Gallus gallus Mitochondrial carrier 2 (MTCH2) [Q9PVL6]

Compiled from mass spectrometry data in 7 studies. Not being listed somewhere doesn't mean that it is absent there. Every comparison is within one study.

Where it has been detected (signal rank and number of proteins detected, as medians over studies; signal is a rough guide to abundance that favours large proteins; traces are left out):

- liver: no. 420 of 3300 (2 studies, 420 to 430)
- chondrogenic micromass culture: no. 720 of 5900 (1 study)
- DT40 cells: no. 1100 of 5100 (2 studies, 500 to 1700)
- brain: no. 1400 of 6300 (1 study)
- skeletal muscle: no. 730 of 1000 (1 study)
- embryonic fibroblasts: no. 1200 of 2300 (1 study)